## mtlD, Mannitol-1-phosphate 5-dehydrogenase in Clostridioides difficile

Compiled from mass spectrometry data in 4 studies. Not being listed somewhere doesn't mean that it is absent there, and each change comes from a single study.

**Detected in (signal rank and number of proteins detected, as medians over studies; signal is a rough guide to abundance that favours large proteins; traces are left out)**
cultured cells (Clostridioides difficile with Agathobacter rectalis) | rank 620 of 1700 (1 study)
spores | rank 500 of 1100 (1 study)
cultured cells | rank 1000 of 1700 (2 studies, 940 to 1100)

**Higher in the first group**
Clostridioides difficile 630 grown anaerobically in mGAM medium | co-culture with Agathobacter rectalis vs mono-culture | 2.2× (n=4)
spores of Clostridioides difficile 630 vs vegetative cells of Clostridioides difficile 630 grown in culture | spores vs vegetative cells | 11× (n=3)